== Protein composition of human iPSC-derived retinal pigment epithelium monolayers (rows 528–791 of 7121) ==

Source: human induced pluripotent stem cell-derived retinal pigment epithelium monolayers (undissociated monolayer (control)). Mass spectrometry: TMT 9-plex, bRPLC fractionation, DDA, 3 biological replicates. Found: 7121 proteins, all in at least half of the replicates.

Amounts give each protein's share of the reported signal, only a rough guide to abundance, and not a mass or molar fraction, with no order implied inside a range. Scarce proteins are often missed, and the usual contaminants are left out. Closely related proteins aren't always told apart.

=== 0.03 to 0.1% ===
ABCA2 (ATP-binding cassette sub-family A member 2); ABCB6 (ATP-binding cassette sub-family B member 6); ABCC1 (Multidrug resistance-associated protein 1); ABCD3 (ATP-binding cassette sub-family D member 3); ABHD10 (Palmitoyl-protein thioesterase ABHD10, mitochondrial); ACACA (Acetyl-CoA carboxylase 1); ACSL1 (Long-chain-fatty-acid--CoA ligase 1); ACSL3 (Fatty acid CoA ligase Acsl3); ACTR2 (Actin-related protein 2); ACY1 (Aminoacylase-1); ADAMTSL3 (ADAMTS-like protein 3); ADAR (Double-stranded RNA-specific adenosine deaminase); ADD3 (Gamma-adducin); AGA (N(4)-(beta-N-acetylglucosaminyl)-L-asparaginase); AK2 (Adenylate kinase 2, mitochondrial); AK3 (GTP:AMP phosphotransferase AK3, mitochondrial).
AKR1A1 (Aldo-keto reductase family 1 member A1); ALDOC (Fructose-bisphosphate aldolase C); ANKFY1 (Rabankyrin-5); AP1G1 (AP-1 complex subunit gamma-1); AP2A2 (AP-2 complex subunit alpha-2); AP3D1 (AP-3 complex subunit delta-1); APEH (Acylamino-acid-releasing enzyme); APMAP (Adipocyte plasma membrane-associated protein); ARHGDIA (Rho GDP-dissociation inhibitor 1); ARL8A (ADP-ribosylation factor-like protein 8A); ARPC2 (Actin-related protein 2/3 complex subunit 2); ATAD3A (ATPase family AAA domain-containing protein 3A); ATL3 (Atlastin-3); ATP13A1 (Endoplasmic reticulum transmembrane helix translocase); ATP1B1 (Sodium/potassium-transporting ATPase subunit beta-1); ATP5PO (ATP synthase peripheral stalk subunit OSCP, mitochondrial).
ATP6V1H (V-type proton ATPase subunit H); ATP8A1 (Phospholipid-transporting ATPase IA); BCKDHA (2-oxoisovalerate dehydrogenase subunit alpha, mitochondrial); BSG (Basigin); CAD (Multifunctional protein CAD); CAMK2D (Calcium/calmodulin-dependent protein kinase type II subunit delta); CAPN1 (Calpain-1 catalytic subunit); CAPNS1 (Calpain small subunit 1); CARS1 (Cysteine--tRNA ligase, cytoplasmic); CBR1 (Carbonyl reductase [NADPH] 1); CCAR2 (Cell cycle and apoptosis regulator protein 2); CLGN (Calmegin); CLIC1 (Chloride intracellular channel protein 1); CNTN1 (Contactin-1); CORO1C (Coronin-1C); CPVL (Probable serine carboxypeptidase CPVL).
CRYAB (Alpha-crystallin B chain); CRYZ (Quinone oxidoreductase); CSDE1 (Cold shock domain-containing protein E1); CTNND1 (Catenin delta-1); CTSC (Dipeptidyl peptidase 1); CUL5 (Cullin-5); CYB5R2 (NADH-cytochrome b5 reductase 2); CYB5R3 (NADH-cytochrome b5 reductase 3); CYFIP1 (Cytoplasmic FMR1-interacting protein 1); DBI (Acyl-CoA-binding protein); DBNL (Drebrin-like protein); DDOST (Dolichyl-diphosphooligosaccharide--protein glycosyltransferase 48 kDa subunit); DDX17 (Probable ATP-dependent RNA helicase DDX17); DDX19A (ATP-dependent RNA helicase DDX19A); DDX3X/DDX3Y (ATP-dependent RNA helicase DDX3X); DDX46 (Probable ATP-dependent RNA helicase DDX46).
DNAJB11 (DnaJ homolog subfamily B member 11); DNM2 (Dynamin-2); DPYD (Dihydropyrimidine dehydrogenase [NADP(+)]); DTNA (Dystrobrevin alpha); DYNLL2 (Dynein light chain 2, cytoplasmic); ECPAS (Proteasome adapter and scaffold protein ECM29); EEF1D (Elongation factor 1-delta); EFEMP2 (EGF-containing fibulin-like extracellular matrix protein 2); EHD1 (EH domain-containing protein 1); EIF2S1 (Eukaryotic translation initiation factor 2 subunit 1); EIF3C/EIF3CL (Eukaryotic translation initiation factor 3 subunit C); EIF3L (Eukaryotic translation initiation factor 3 subunit L); EIF4A3 (Eukaryotic initiation factor 4A-III); EPPK1 (Epiplakin); ERO1A (ERO1-like protein alpha); ESD (S-formylglutathione hydrolase).
ETFA (Electron transfer flavoprotein subunit alpha, mitochondrial); FAHD2A (Oxaloacetate tautomerase FAHD2A, mitochondrial); FBLN5 (Fibulin-5); FKBP2 (Peptidyl-prolyl cis-trans isomerase FKBP2); FLOT1 (Flotillin-1); FLOT2 (Flotillin-2); FSCN1 (Fascin); FTL (Ferritin light chain); FUS (RNA-binding protein FUS); GARS1 (Glycine--tRNA ligase); GART (Trifunctional purine biosynthetic protein adenosine-3); GLB1 (Beta-galactosidase); GNB3 (Guanine nucleotide-binding protein G(I)/G(S)/G(T) subunit beta-3); GNPDA1 (Glucosamine-6-phosphate deaminase 1); GPX4 (Phospholipid hydroperoxide glutathione peroxidase GPX4); GRHPR (Glyoxylate reductase/hydroxypyruvate reductase).
GRN (Progranulin); GSTM2 (Glutathione S-transferase Mu 2); GSTM3 (Glutathione S-transferase Mu 3); GUSB (Beta-glucuronidase); H2AX (Histone H2AX); H3C15 (Histone H3.2); HDGF (Hepatoma-derived growth factor); HEBP1 (Heme-binding protein 1); HLA-A (HLA class I histocompatibility antigen, A alpha chain); HMOX1 (Heme oxygenase 1); HNRNPF (Heterogeneous nuclear ribonucleoprotein F); HNRNPH3 (Heterogeneous nuclear ribonucleoprotein H3); HNRNPUL1 (Heterogeneous nuclear ribonucleoprotein U-like protein 1); HP1BP3 (Heterochromatin protein 1-binding protein 3); HSD17B10 (3-hydroxyacyl-CoA dehydrogenase type-2); HSPE1 (10 kDa heat shock protein, mitochondrial).
IGF2BP3 (Insulin-like growth factor 2 mRNA-binding protein 3); ILF2 (Interleukin enhancer-binding factor 2); IPO9 (Importin-9); ISYNA1 (Inositol-3-phosphate synthase 1); KARS1 (Lysine--tRNA ligase); LAMB2 (Laminin subunit beta-2); LAMP2 (Lysosome-associated membrane glycoprotein 2); LASP1 (LIM and SH3 domain protein 1); LIPG (Endothelial lipase); LMAN1 (Protein ERGIC-53); MAN2A1 (Alpha-mannosidase 2); MANF (Mesencephalic astrocyte-derived neurotrophic factor); MATN2 (Matrilin-2); MCCC2 (Methylcrotonoyl-CoA carboxylase beta chain, mitochondrial); MECP2 (Methyl-CpG-binding protein 2); MMUT (Methylmalonyl-CoA mutase, mitochondrial).
MPI (Mannose-6-phosphate isomerase); MYL12B/MYL12A (Myosin regulatory light chain 12B); MYLK (Myosin light chain kinase, smooth muscle); MYO6 (Unconventional myosin-VI); NAMPT (Nicotinamide phosphoribosyltransferase); NANS (N-acetylneuraminate-9-phosphate synthase); NAPA (Alpha-soluble NSF attachment protein); NIPSNAP2 (Protein NipSnap homolog 2); NIT2 (Omega-amidase NIT2); NMT1 (Glycylpeptide N-tetradecanoyltransferase 1); NOP56 (Nucleolar protein 56); NSF (Vesicle-fusing ATPase); NUP93 (Nuclear pore complex protein Nup93); PABPC4 (Polyadenylate-binding protein 4); PAFAH1B1 (Platelet-activating factor acetylhydrolase IB subunit beta); PC (Pyruvate carboxylase, mitochondrial).
PCBP2 (Poly(rC)-binding protein 2); PDHA1 (Pyruvate dehydrogenase E1 component subunit alpha, somatic form, mitochondrial); PDLIM5 (PDZ and LIM domain protein 5); PDXK (Pyridoxal kinase); PFKM (ATP-dependent 6-phosphofructokinase, muscle type); PGM1 (Phosphoglucomutase-1); PGM2 (Phosphopentomutase); PGM3 (Phosphoacetylglucosamine mutase); PGM5 (Phosphoglucomutase-like protein 5); PGRMC2 (Membrane-associated progesterone receptor component 2); PHB1 (Prohibitin 1); PHPT1 (14 kDa phosphohistidine phosphatase); PI4KA (Phosphatidylinositol 4-kinase alpha); PITPNA (Phosphatidylinositol transfer protein alpha isoform); PITRM1 (Presequence protease, mitochondrial); PLOD2 (Procollagen-lysine,2-oxoglutarate 5-dioxygenase 2).
PLXNB2 (Plexin-B2); POR (NADPH--cytochrome P450 reductase); PPP1CA (Serine/threonine-protein phosphatase PP1-alpha catalytic subunit); PPP2R1A (Serine/threonine-protein phosphatase 2A 65 kDa regulatory subunit A alpha isoform); PRDX5 (Peroxiredoxin-5, mitochondrial); PRKAR2A (cAMP-dependent protein kinase type II-alpha regulatory subunit); PRPF19 (Pre-mRNA-processing factor 19); PRRC2C (Protein PRRC2C); PSIP1 (PC4 and SFRS1-interacting protein); PSMA1 (Proteasome subunit alpha type-1); PSMA6 (Proteasome subunit alpha type-6); PSMA7 (Proteasome subunit alpha type-7); PSMB5 (Proteasome subunit beta type-5); PSMC5 (26S proteasome regulatory subunit 8); PSMD3 (26S proteasome non-ATPase regulatory subunit 3); PSMD6 (26S proteasome non-ATPase regulatory subunit 6).
PTPN11 (Tyrosine-protein phosphatase non-receptor type 11); PURA (Transcriptional activator protein Pur-alpha); QPRT (Nicotinate-nucleotide pyrophosphorylase [carboxylating]); RAB14 (Ras-related protein Rab-14); RAB1B (Ras-related protein Rab-1B); RAB21 (Ras-related protein Rab-21); RAB2A (Ras-related protein Rab-2A); RAB6A (Ras-related protein Rab-6A); RAI14 (Ankycorbin); RAN (GTP-binding nuclear protein Ran); RCN1 (Reticulocalbin-1); RCN2 (Reticulocalbin-2); RHOA (Transforming protein RhoA); RNF13 (E3 ubiquitin-protein ligase RNF13); RPA1 (Replication protein A 70 kDa DNA-binding subunit); RPL4 (Large ribosomal subunit protein uL4).
RPS12 (Small ribosomal subunit protein eS12); RPS2 (Small ribosomal subunit protein uS5); RPS6 (Small ribosomal subunit protein eS6); RTN4 (Reticulon-4); SART3 (Spliceosome associated factor 3, U4/U6 recycling protein); SCFD1 (Sec1 family domain-containing protein 1); SCP2 (Sterol carrier protein 2); SDHB (Succinate dehydrogenase [ubiquinone] iron-sulfur subunit, mitochondrial); SEC13 (Protein SEC13 homolog); SEC23A (Protein transport protein Sec23A); SEC63 (Translocation protein SEC63 homolog); SEMA3B (Semaphorin-3B); SEPTIN2 (Septin-2); SEPTIN9 (Septin-9); SERPINE3 (Serpin E3); SERPINF1 (Pigment epithelium-derived factor).
SF3A1 (Splicing factor 3A subunit 1); SGSH (N-sulphoglucosamine sulphohydrolase); SH3KBP1 (SH3 domain-containing kinase-binding protein 1); SHMT2 (Serine hydroxymethyltransferase, mitochondrial); SKIC3 (Superkiller complex protein 3); SLC25A11 (Mitochondrial 2-oxoglutarate/malate carrier protein); SMC3 (Structural maintenance of chromosomes protein 3); SNRPD2 (Small nuclear ribonucleoprotein Sm D2); SNTB1 (Beta-1-syntrophin); SPAG9 (C-Jun-amino-terminal kinase-interacting protein 4); SRP54 (Signal recognition particle subunit SRP54); SRP68 (Signal recognition particle subunit SRP68); SRP72 (Signal recognition particle subunit SRP72); SRRT (Serrate RNA effector molecule homolog); SRSF1 (Serine/arginine-rich splicing factor 1); ST13/ST13P5/ST13P4 (Hsc70-interacting protein).
SUCLA2 (Succinate--CoA ligase [ADP-forming] subunit beta, mitochondrial); SUPT16H (FACT complex subunit SPT16); TACC1 (Transforming acidic coiled-coil-containing protein 1); TBC1D9B (TBC1 domain family member 9B); TCOF1 (Treacle protein); THOP1 (Thimet oligopeptidase); THRAP3 (Thyroid hormone receptor-associated protein 3); TKFC (Triokinase/FMN cyclase); TNKS1BP1 (182 kDa tankyrase-1-binding protein); TNPO1 (Transportin-1); TOP1 (DNA topoisomerase 1); TOR1AIP1 (Torsin-1A-interacting protein 1); TP53BP1 (TP53-binding protein 1); TPD52 (Tumor protein D52); TPP2 (Tripeptidyl-peptidase 2); TUBA1C (Tubulin alpha-1C chain).
TUBB6 (Tubulin beta-6 chain); TXNDC5 (Thioredoxin domain-containing protein 5); TXNRD1 (Thioredoxin reductase 1, cytoplasmic); UBA2 (SUMO-activating enzyme subunit 2); UBA6 (Ubiquitin-like modifier-activating enzyme 6); UBAP2L (Ubiquitin-associated protein 2-like); UPF1 (Regulator of nonsense transcripts 1); USP5 (Ubiquitin carboxyl-terminal hydrolase 5); USP9X (Ubiquitin carboxyl-terminal hydrolase 9X); VAC14 (Protein VAC14 homolog); VAPA (Vesicle-associated membrane protein-associated protein A); WASHC2A (WASH complex subunit 2A); XPO7 (Exportin-7); YARS1 (Tyrosine--tRNA ligase, cytoplasmic); YWHAB (14-3-3 protein beta/alpha).

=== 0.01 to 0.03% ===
ACADM (Medium-chain specific acyl-CoA dehydrogenase, mitochondrial); ACOT9 (Acyl-coenzyme A thioesterase 9, mitochondrial); CUL3 (Cullin-3); ELP1 (Elongator complex protein 1); GNA13 (Guanine nucleotide-binding protein subunit alpha-13); LSS (Lanosterol synthase); PAK2 (Serine/threonine-protein kinase PAK 2); PSMD4 (26S proteasome non-ATPase regulatory subunit 4); SF3B2 (Splicing factor 3B subunit 2).